## 12-HHTrE

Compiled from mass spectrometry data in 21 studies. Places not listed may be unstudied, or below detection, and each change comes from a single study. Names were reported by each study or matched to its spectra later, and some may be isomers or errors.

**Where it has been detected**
• blood plasma (Homo sapiens)  3 studies
• heart (Mus musculus)  2 studies
• blood plasma (Mus musculus)  2 studies
• blood serum (Mus musculus)  2 studies
• right ventricle (Rattus norvegicus)  2 studies
• blood plasma (Rattus norvegicus)  2 studies
• blood serum (Canis lupus familiaris)  1 study
• liver (Homo sapiens)  1 study
• blood serum (Homo sapiens)  1 study
• blood serum (Homo sapiens with Plasmodium falciparum)  1 study
• fallopian tube epithelial cells (Homo sapiens)  1 study
• ovarian cancer cells (Homo sapiens)  1 study
• blood plasma (Mus musculus with Plasmodium chabaudi)  1 study
• cultured kidney cells (Mus musculus)  1 study
• colon mucosa (Mus musculus)  1 study
• liver (Mus musculus)  1 study
• colon (Mus musculus)  1 study
• colon (Rattus norvegicus)  1 study

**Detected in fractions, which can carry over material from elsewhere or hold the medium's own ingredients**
• platelets, platelet releasate (Homo sapiens)  1 study

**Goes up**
• high-fat diet vs low-fat diet, in wild type [colon of female Pla2g10+/+ mice]: 2.5× (n=8)
• 1 µM ionomycin (15 min) vs DMSO vehicle control [releasate supernatant of size-exclusion-purified human blood platelets]: 7.8× (n=24)
• monocrotaline with vehicle vs control [right ventricular free wall of adult male rats]: 2.1× (n=10)

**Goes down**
• low-dose TP-252 vs control diet [blood plasma of male F344 Pirc rats]: 3.7× (n=7)
• Plasmodium falciparum malaria vs before infection [serum of children]: 1.6× (n=99)
• EPA-FFA vs control diet [tumor-adjacent normal colon of male F344 Pirc rats]: 2.6× (n=7)
• high-dose TP-252 vs control diet [tumor-adjacent normal colon of male F344 Pirc rats]: 2.6× (n=7)
• high-dose TP-252 plus naproxen vs control diet [tumor-adjacent normal colon of male F344 Pirc rats]: 1.8× (n=7)